**PS 20:3_22:5**

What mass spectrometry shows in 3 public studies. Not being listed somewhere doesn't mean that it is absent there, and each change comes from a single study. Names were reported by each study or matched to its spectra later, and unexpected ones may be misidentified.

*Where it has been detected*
1771 cells (Canis lupus familiaris): 1 study
17CM98 cells (Canis lupus familiaris): 1 study
Abram cells (Canis lupus familiaris): 1 study
CML6M cells (Canis lupus familiaris): 1 study
CMT12 cells (Canis lupus familiaris): 1 study
CMT27 cells (Canis lupus familiaris): 1 study
CTAC cells (Canis lupus familiaris): 1 study
Cindy-HSA cells (Canis lupus familiaris): 1 study
D17 cells (Canis lupus familiaris): 1 study
DH82 cells (Canis lupus familiaris): 1 study
Gracie cells (Canis lupus familiaris): 1 study
HMPOS cells (Canis lupus familiaris): 1 study
McKinley cells (Canis lupus familiaris): 1 study
Moresco cells (Canis lupus familiaris): 1 study
Nike cells (Canis lupus familiaris): 1 study
OS24 cells (Canis lupus familiaris): 1 study
OSA8 cells (Canis lupus familiaris): 1 study
PARKS cells (Canis lupus familiaris): 1 study
SB cells (Canis lupus familiaris): 1 study
Tyler1 cells (Canis lupus familiaris): 1 study
Tyler2 cells (Canis lupus familiaris): 1 study
Yamane cells (Canis lupus familiaris): 1 study
dorsolateral prefrontal cortex (Homo sapiens): 1 study
small intestine (Mus musculus): 1 study